# A0ABI7XFM9, Superoxide dismutase in Felis catus

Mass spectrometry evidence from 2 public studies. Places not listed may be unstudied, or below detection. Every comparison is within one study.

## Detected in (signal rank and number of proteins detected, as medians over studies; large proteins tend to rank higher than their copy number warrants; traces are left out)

brain — #330 of 1300 (1 study)
renal medulla — #450 of 2400 (1 study)
renal cortex — #540 of 2600 (1 study)